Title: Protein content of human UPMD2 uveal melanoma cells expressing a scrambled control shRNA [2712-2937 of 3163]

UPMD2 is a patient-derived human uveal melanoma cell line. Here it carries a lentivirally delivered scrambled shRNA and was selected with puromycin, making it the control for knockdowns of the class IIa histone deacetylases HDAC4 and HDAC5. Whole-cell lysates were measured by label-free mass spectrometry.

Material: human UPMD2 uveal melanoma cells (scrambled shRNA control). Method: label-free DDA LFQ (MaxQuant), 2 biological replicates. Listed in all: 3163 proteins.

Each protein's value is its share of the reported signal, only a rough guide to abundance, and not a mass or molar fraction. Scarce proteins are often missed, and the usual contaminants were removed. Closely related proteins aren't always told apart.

Dynein axonemal assembly factor 10 (DNAAF10): 7.8 ppm, found in 1 of 2; Calcium-binding protein 39 (CAB39): 7.8 ppm, found in 1 of 2; Melanoma inhibitory activity protein 2 (MIA2): 7.8 ppm, found in 1 of 2; NADH dehydrogenase [ubiquinone] 1 alpha subcomplex assembly factor 2 (NDUFAF2): 7.8 ppm, found in 1 of 2; Pseudouridylate synthase 1 homolog (PUS1): 7.8 ppm, found in 1 of 2; Atypical kinase COQ8A, mitochondrial (COQ8A): 7.8 ppm, found in 1 of 2; Conserved oligomeric Golgi complex subunit 6 (COG6): 7.8 ppm, found in 1 of 2; Perilipin-2 (PLIN2): 7.8 ppm, found in 1 of 2; ADP-ribose pyrophosphatase, mitochondrial (NUDT9): 7.8 ppm, found in 1 of 2; Atypical kinase COQ8B, mitochondrial (COQ8B): 7.7 ppm, found in 1 of 2; Polycystin-1 (PKD1): 7.7 ppm, found in 1 of 2; RNA-binding protein 27 (RBM27): 7.7 ppm, found in 1 of 2; Synaptobrevin homolog YKT6 (YKT6): 7.7 ppm, found in 1 of 2; Recombining binding protein suppressor of hairless (RBPJ): 7.7 ppm, found in 1 of 2; U3 small nucleolar RNA-associated protein 15 homolog (UTP15): 7.7 ppm, found in 1 of 2.
Nuclear receptor coactivator 2 (NCOA2): 7.7 ppm, found in 1 of 2; Transmembrane protein 11, mitochondrial (TMEM11): 7.6 ppm, found in 1 of 2; Superoxide dismutase [Mn], mitochondrial (SOD2): 7.6 ppm, found in 1 of 2; Ras-related protein Rab-4A (RAB4A): 7.6 ppm, found in 1 of 2; WD repeat-containing protein 82 (WDR82): 7.6 ppm, found in 1 of 2; Inosine-5'-monophosphate dehydrogenase 1 (IMPDH1): 7.6 ppm, found in 1 of 2; Protein tweety homolog 3 (TTYH3): 7.6 ppm; PHD finger-like domain-containing protein 5A (PHF5A): 7.5 ppm, found in 1 of 2; Negative elongation factor A (NELFA): 7.5 ppm, found in 1 of 2; Nipped-B-like protein (NIPBL): 7.5 ppm, found in 1 of 2; Stromal membrane-associated protein 1 (SMAP1): 7.5 ppm, found in 1 of 2; Transformation/transcription domain-associated protein (TRRAP): 7.5 ppm, found in 1 of 2; FERM domain-containing protein 8 (FRMD8): 7.5 ppm; pre-rRNA 2'-O-ribose RNA methyltransferase FTSJ3 (FTSJ3): 7.5 ppm, found in 1 of 2; Elongator complex protein 4 (ELP4): 7.5 ppm.
Secernin-3 (SCRN3): 7.5 ppm, found in 1 of 2; Partner of Y14 and mago (PYM1): 7.5 ppm, found in 1 of 2; Cell growth-regulating nucleolar protein (LYAR): 7.5 ppm, found in 1 of 2; Nischarin (NISCH): 7.5 ppm, found in 1 of 2; Programmed cell death protein 10 (PDCD10): 7.5 ppm, found in 1 of 2; Motile sperm domain-containing protein 2 (MOSPD2): 7.5 ppm, found in 1 of 2; Delta-sarcoglycan (SGCD): 7.4 ppm, found in 1 of 2; Protein ERGIC-53 (LMAN1): 7.4 ppm, found in 1 of 2; Ubiquitin-conjugating enzyme E2 Q1 (UBE2Q1): 7.4 ppm, found in 1 of 2; E3 ubiquitin-protein ligase ARIH2 (ARIH2): 7.4 ppm; A-kinase anchor protein 9 (AKAP9): 7.4 ppm, found in 1 of 2; sn-1-specific diacylglycerol lipase ABHD11 (ABHD11): 7.3 ppm, found in 1 of 2; Double-stranded RNA-binding protein Staufen homolog 1 (STAU1): 7.3 ppm, found in 1 of 2; Calcium-transporting ATPase type 2C member 1 (ATP2C1): 7.3 ppm, found in 1 of 2; Gamma-adducin (ADD3): 7.3 ppm, found in 1 of 2.
Translation factor GUF1, mitochondrial (GUF1): 7.3 ppm, found in 1 of 2; Two pore channel protein 2 (TPCN2): 7.3 ppm, found in 1 of 2; Nucleolar protein 11 (NOL11): 7.3 ppm, found in 1 of 2; Endophilin-B1 (SH3GLB1): 7.3 ppm, found in 1 of 2; Calmodulin-regulated spectrin-associated protein 2 (CAMSAP2): 7.2 ppm, found in 1 of 2; Glyceraldehyde-3-phosphate dehydrogenase, testis-specific (GAPDHS): 7.2 ppm, found in 1 of 2; Exosome complex component RRP41 (EXOSC4): 7.2 ppm, found in 1 of 2; PDZ and LIM domain protein 7 (PDLIM7): 7.2 ppm, found in 1 of 2; Vam6/Vps39-like protein (VPS39): 7.2 ppm, found in 1 of 2; E3 ubiquitin-protein ligase RBX1 (RBX1): 7.2 ppm, found in 1 of 2; THO complex subunit 1 (THOC1): 7.2 ppm, found in 1 of 2; CDGSH iron-sulfur domain-containing protein 1 (CISD1): 7.1 ppm, found in 1 of 2; Striatin-interacting protein 1 (STRIP1): 7.1 ppm, found in 1 of 2; Lipid droplet-associated hydrolase (LDAH): 7.1 ppm, found in 1 of 2; Reticulophagy regulator 3 (RETREG3): 7.1 ppm, found in 1 of 2.
TBC1 domain family member 5 (TBC1D5): 7.1 ppm, found in 1 of 2; GPI ethanolamine phosphate transferase 3, catalytic subunit (PIGO): 7.1 ppm, found in 1 of 2; [F-actin]-monooxygenase MICAL3 (MICAL3): 7.1 ppm, found in 1 of 2; Dynein light chain Tctex-type 1 (DYNLT1): 7.1 ppm, found in 1 of 2; WD repeat-containing protein 75 (WDR75): 7 ppm, found in 1 of 2; Heme-binding protein 1 (HEBP1): 7 ppm, found in 1 of 2; Endoplasmic reticulum aminopeptidase 1 (ERAP1): 7 ppm, found in 1 of 2; Growth factor receptor-bound protein 2 (GRB2): 7 ppm, found in 1 of 2; Cytoplasmic 60S subunit biogenesis factor ZNF622 (ZNF622): 7 ppm, found in 1 of 2; Developmentally-regulated GTP-binding protein 2 (DRG2): 6.9 ppm, found in 1 of 2; Protein cholesin (CHLSN): 6.9 ppm, found in 1 of 2; Receptor expression-enhancing protein 5 (REEP5): 6.9 ppm, found in 1 of 2; Ubiquitin-like-conjugating enzyme ATG3 (ATG3): 6.9 ppm, found in 1 of 2; GDH/6PGL endoplasmic bifunctional protein (H6PD): 6.9 ppm, found in 1 of 2; Calponin-2 (CNN2): 6.9 ppm, found in 1 of 2.
Protein-lysine N-trimethyltransferase SMYD5 (SMYD5): 6.9 ppm, found in 1 of 2; Protein phosphatase 3 catalytic subunit alpha (PPP3CA): 6.9 ppm, found in 1 of 2; Prostaglandin reductase 3 (PTGR3): 6.8 ppm, found in 1 of 2; NADH-ubiquinone oxidoreductase chain 1 (MT-ND1): 6.8 ppm, found in 1 of 2; Thioredoxin-related transmembrane protein 2 (TMX2): 6.8 ppm, found in 1 of 2; Optineurin (OPTN): 6.8 ppm, found in 1 of 2; E3 ubiquitin-protein ligase Itchy homolog (ITCH): 6.8 ppm, found in 1 of 2; Cyclin-K (CCNK): 6.8 ppm, found in 1 of 2; Syntaxin-3 (STX3): 6.7 ppm, found in 1 of 2; tRNA endonuclease ANKZF1 (ANKZF1): 6.7 ppm, found in 1 of 2; Nuclear valosin-containing protein-like (NVL): 6.7 ppm, found in 1 of 2; Gem-associated protein 4 (GEMIN4): 6.7 ppm, found in 1 of 2; Ubiquitin carboxyl-terminal hydrolase 48 (USP48): 6.7 ppm, found in 1 of 2; Mediator of DNA damage checkpoint protein 1 (MDC1): 6.7 ppm, found in 1 of 2; Syntaxin-8 (STX8): 6.7 ppm, found in 1 of 2.
WD repeat and HMG-box DNA-binding protein 1 (WDHD1): 6.7 ppm, found in 1 of 2; AP-3 complex subunit sigma-1 (AP3S1): 6.6 ppm, found in 1 of 2; Phosphorylase b kinase regulatory subunit beta (PHKB): 6.6 ppm, found in 1 of 2; Bridge-like lipid transfer protein family member 3A (BLTP3A): 6.6 ppm, found in 1 of 2; General transcription and DNA repair factor IIH helicase/translocase subunit XPB (ERCC3): 6.6 ppm, found in 1 of 2; Rho family-interacting cell polarization regulator 1 (RIPOR1): 6.6 ppm, found in 1 of 2; Calcium uniporter protein, mitochondrial (MCU): 6.6 ppm, found in 1 of 2; Glia-derived nexin (SERPINE2): 6.5 ppm, found in 1 of 2; Peroxisomal acyl-coenzyme A oxidase 1 (ACOX1): 6.5 ppm, found in 1 of 2; Peptidyl-prolyl cis-trans isomerase-like 4 (PPIL4): 6.5 ppm, found in 1 of 2; Serine palmitoyltransferase 2 (SPTLC2): 6.5 ppm, found in 1 of 2; SH3 domain-binding protein 4 (SH3BP4): 6.5 ppm, found in 1 of 2; Lipid droplet-regulating VLDL assembly factor AUP1 (AUP1): 6.4 ppm, found in 1 of 2; Small ribosomal subunit protein bS1m (MRPS28): 6.4 ppm, found in 1 of 2; Charged multivesicular body protein 5 (CHMP5): 6.4 ppm, found in 1 of 2.
E3 ubiquitin-protein ligase TRIM13 (TRIM13): 6.4 ppm, found in 1 of 2; Transcription factor BTF3 homolog 4 (BTF3L4): 6.4 ppm, found in 1 of 2; Vitamin K epoxide reductase complex subunit 1 (VKORC1): 6.4 ppm, found in 1 of 2; Proton-coupled zinc antiporter SLC30A9, mitochondrial (SLC30A9): 6.4 ppm, found in 1 of 2; Acetyl-coenzyme A synthetase, cytoplasmic (ACSS2): 6.4 ppm, found in 1 of 2; Transmembrane protein 126A (TMEM126A): 6.3 ppm, found in 1 of 2; CCR4-NOT transcription complex subunit 9 (CNOT9): 6.3 ppm, found in 1 of 2; Serine/threonine-protein phosphatase 2A 56 kDa regulatory subunit alpha isoform (PPP2R5A): 6.3 ppm, found in 1 of 2; FAST kinase domain-containing protein 2, mitochondrial (FASTKD2): 6.3 ppm, found in 1 of 2; Triple functional domain protein (TRIO): 6.3 ppm, found in 1 of 2; FYVE and coiled-coil domain-containing protein 1 (FYCO1): 6.3 ppm, found in 1 of 2; Cytoplasmic polyadenylation element-binding protein 2 (CPEB2/CPEB3): 6.3 ppm, found in 1 of 2; Small COPII coat GTPase SAR1B (SAR1B): 6.3 ppm, found in 1 of 2; Beta-2-syntrophin (SNTB2): 6.3 ppm, found in 1 of 2; N-acetyl-D-glucosamine kinase (NAGK): 6.3 ppm, found in 1 of 2.
Interferon regulatory factor 2-binding protein 2 (IRF2BP2): 6.2 ppm, found in 1 of 2; Ribose-5-phosphate isomerase (RPIA): 6.2 ppm, found in 1 of 2; Ubiquitin-like protein 4A (UBL4A): 6.2 ppm, found in 1 of 2; E3 ubiquitin-protein ligase MARCHF5 (MARCHF5): 6.2 ppm, found in 1 of 2; Axin interactor, dorsalization-associated protein (AIDA): 6.2 ppm, found in 1 of 2; Esterase OVCA2 (OVCA2): 6.2 ppm, found in 1 of 2; Aldehyde dehydrogenase, mitochondrial (ALDH2): 6.2 ppm, found in 1 of 2; DNA dC->dU-editing enzyme APOBEC-3C (APOBEC3C): 6.2 ppm, found in 1 of 2; Replication factor C subunit 5 (RFC5): 6.2 ppm, found in 1 of 2; Type 1 phosphatidylinositol 4,5-bisphosphate 4-phosphatase (PIP4P1): 6.2 ppm, found in 1 of 2; Cytosolic Fe-S cluster assembly factor NUBP2 (NUBP2): 6.2 ppm, found in 1 of 2; Pachytene checkpoint protein 2 homolog (TRIP13): 6.1 ppm, found in 1 of 2; Carboxymethylenebutenolidase homolog (CMBL): 6.1 ppm, found in 1 of 2; Plexin-A1 (PLXNA1): 6.1 ppm, found in 1 of 2; Procathepsin L (CTSL): 6.1 ppm, found in 1 of 2.
Guanosine-3',5'-bis(diphosphate) 3'-pyrophosphohydrolase MESH1 (HDDC3): 6.1 ppm, found in 1 of 2; Cytochrome c oxidase assembly factor 7 (COA7): 6.1 ppm, found in 1 of 2; Huntingtin-interacting protein 1 (HIP1): 6.1 ppm, found in 1 of 2; Splicing factor 3B subunit 5 (SF3B5): 6.1 ppm, found in 1 of 2; Sentrin-specific protease 3 (SENP3): 6.1 ppm, found in 1 of 2; Cytotoxic granule associated RNA binding protein TIA1 (TIA1): 6.1 ppm, found in 1 of 2; BRISC and BRCA1-A complex member 2 (BABAM2): 6.1 ppm, found in 1 of 2; Telomeric repeat-binding factor 2-interacting protein 1 (TERF2IP): 6.1 ppm, found in 1 of 2; Adenosylhomocysteinase 3 (AHCYL2): 6 ppm, found in 1 of 2; Heat shock 70 kDa protein 13 (HSPA13): 6 ppm, found in 1 of 2; Replication factor C subunit 4 (RFC4): 6 ppm, found in 1 of 2; Cadherin-3 (CDH3): 6 ppm, found in 1 of 2; Natural resistance-associated macrophage protein 2 (SLC11A2): 6 ppm, found in 1 of 2; Uridine-cytidine kinase 2 (UCK2): 6 ppm, found in 1 of 2; Collagen alpha-1(XI) chain (COL11A1): 6 ppm, found in 1 of 2.
Guanine nucleotide-binding protein G(q) subunit alpha (GNAQ): 6 ppm, found in 1 of 2; Large neutral amino acids transporter small subunit 2 (SLC7A8): 6 ppm, found in 1 of 2; Large ribosomal subunit protein mL45 (MRPL45): 5.9 ppm, found in 1 of 2; Large ribosomal subunit protein uL23m (MRPL23): 5.9 ppm, found in 1 of 2; Intersectin-1 (ITSN1): 5.9 ppm, found in 1 of 2; Small ribosomal subunit protein uS11m (MRPS11): 5.9 ppm, found in 1 of 2; Protein PAT1 homolog 1 (PATL1): 5.9 ppm, found in 1 of 2; Geranylgeranyl transferase type-1 subunit beta (PGGT1B): 5.9 ppm, found in 1 of 2; CDK5 and ABL1 enzyme substrate 1 (CABLES1): 5.9 ppm, found in 1 of 2; Histone-lysine N-methyltransferase EHMT2 (EHMT2): 5.9 ppm, found in 1 of 2; NAD-dependent protein deacetylase sirtuin-2 (SIRT2): 5.8 ppm, found in 1 of 2; Anaphase-promoting complex subunit 1 (ANAPC1): 5.8 ppm, found in 1 of 2; Pleckstrin homology domain-containing family A member 2 (PLEKHA2): 5.8 ppm, found in 1 of 2; Syntaxin-4 (STX4): 5.8 ppm, found in 1 of 2; Ubiquitin-like protein 7 (UBL7): 5.8 ppm, found in 1 of 2.
tRNA (guanine(37)-N(1))-methyltransferase (TRMT5): 5.8 ppm, found in 1 of 2; AN1-type zinc finger protein 1 (ZFAND1): 5.7 ppm, found in 1 of 2; Zinc transporter ZIP10 (SLC39A10): 5.7 ppm, found in 1 of 2; NF-kappa-B-repressing factor (NKRF): 5.7 ppm, found in 1 of 2; Vacuolar fusion protein CCZ1 homolog B (CCZ1B/CCZ1): 5.7 ppm, found in 1 of 2; Exosome complex component MTR3 (EXOSC6): 5.7 ppm, found in 1 of 2; Triokinase/FMN cyclase (TKFC): 5.7 ppm, found in 1 of 2; Zinc finger TRAF-type-containing protein 1 (ZFTRAF1): 5.7 ppm, found in 1 of 2; Protein argonaute-1 (AGO1): 5.7 ppm, found in 1 of 2; Sorting nexin-30 (SNX30): 5.7 ppm, found in 1 of 2; Lanosterol 14-alpha demethylase (CYP51A1): 5.6 ppm, found in 1 of 2; ADP-ribosylation factor-binding protein GGA1 (GGA1): 5.6 ppm, found in 1 of 2; Kinase D-interacting substrate of 220 kDa (KIDINS220): 5.6 ppm; F-box/LRR-repeat protein 18 (FBXL18): 5.6 ppm, found in 1 of 2; Queuine tRNA-ribosyltransferase catalytic subunit 1 (QTRT1): 5.6 ppm, found in 1 of 2.
COP9 signalosome complex subunit 7a (COPS7A): 5.6 ppm, found in 1 of 2; Mediator of RNA polymerase II transcription subunit 23 (MED23): 5.6 ppm, found in 1 of 2; Regulation of nuclear pre-mRNA domain-containing protein 2 (RPRD2): 5.6 ppm, found in 1 of 2; DNA-directed RNA polymerase II subunit RPB3 (POLR2C): 5.6 ppm, found in 1 of 2; Small ribosomal subunit protein uS17m (MRPS17): 5.6 ppm, found in 1 of 2; DDB1- and CUL4-associated factor 1 (DCAF1): 5.6 ppm, found in 1 of 2; Anaphase-promoting complex subunit 7 (ANAPC7): 5.5 ppm, found in 1 of 2; Autophagy-related protein 9A (ATG9A): 5.5 ppm, found in 1 of 2; CDKN2A-interacting protein (CDKN2AIP): 5.5 ppm, found in 1 of 2; Shootin-1 (SHTN1): 5.5 ppm, found in 1 of 2; Astrocytic phosphoprotein PEA-15 (PEA15): 5.5 ppm, found in 1 of 2; Replication factor C subunit 2 (RFC2): 5.5 ppm, found in 1 of 2; Rab GTPase-activating protein 1 (RABGAP1): 5.5 ppm, found in 1 of 2; Ankyrin repeat domain-containing protein 50 (ANKRD50): 5.5 ppm, found in 1 of 2; Dual specificity protein phosphatase 23 (DUSP23): 5.4 ppm, found in 1 of 2.
PAX3- and PAX7-binding protein 1 (PAXBP1): 5.4 ppm, found in 1 of 2; ATP-dependent DNA helicase Q5 (RECQL5): 5.4 ppm, found in 1 of 2; Tax1-binding protein 1 (TAX1BP1): 5.4 ppm, found in 1 of 2; GEM-interacting protein (GMIP): 5.4 ppm, found in 1 of 2; Ubiquitin-conjugating enzyme E2 Z (UBE2Z): 5.4 ppm, found in 1 of 2; Pseudouridylate synthase TRUB1 (TRUB1): 5.4 ppm, found in 1 of 2; RING finger protein 214 (RNF214): 5.4 ppm, found in 1 of 2; Acyl-CoA dehydrogenase family member 10 (ACAD10): 5.4 ppm, found in 1 of 2; Receptor-type tyrosine-protein phosphatase F (PTPRF): 5.4 ppm, found in 1 of 2; DNA polymerase epsilon subunit 3 (POLE3): 5.4 ppm, found in 1 of 2; Chronophin (PDXP): 5.4 ppm, found in 1 of 2; Zinc finger protein-like 1 (ZFPL1): 5.3 ppm, found in 1 of 2; Zinc finger protein 512 (ZNF512): 5.3 ppm, found in 1 of 2; CDP-diacylglycerol--inositol 3-phosphatidyltransferase (CDIPT): 5.3 ppm, found in 1 of 2; Hydroxymethylglutaryl-CoA lyase, mitochondrial (HMGCL): 5.3 ppm, found in 1 of 2.
Zinc finger CCHC domain-containing protein 3 (ZCCHC3): 5.3 ppm, found in 1 of 2; Ras-related protein Rab-8B (RAB8B): 5.2 ppm, found in 1 of 2; Zinc finger E-box-binding homeobox 2 (ZEB2): 5.2 ppm, found in 1 of 2; Deoxycytidylate deaminase (DCTD): 5.2 ppm, found in 1 of 2; Solute carrier family 26 member 6 (SLC26A6): 5.2 ppm, found in 1 of 2; DnaJ homolog subfamily A member 4 (DNAJA4): 5.2 ppm, found in 1 of 2; 4-hydroxyphenylpyruvate dioxygenase-like protein (HPDL): 5.2 ppm, found in 1 of 2; Serine/threonine-protein kinase 38 (STK38): 5.2 ppm, found in 1 of 2; Liprin-beta-1 (PPFIBP1): 5.2 ppm, found in 1 of 2; TELO2-interacting protein 1 homolog (TTI1): 5.2 ppm, found in 1 of 2; Integrator complex subunit 5 (INTS5): 5.2 ppm, found in 1 of 2; THO complex subunit 5 (THOC5): 5.2 ppm, found in 1 of 2; CDK5 regulatory subunit-associated protein 3 (CDK5RAP3): 5.2 ppm, found in 1 of 2; Rho guanine nucleotide exchange factor 40 (ARHGEF40): 5.1 ppm, found in 1 of 2; Guanine nucleotide-binding protein subunit alpha-11 (GNA11): 5.1 ppm, found in 1 of 2.
Dynactin subunit 3 (DCTN3): 5.1 ppm, found in 1 of 2.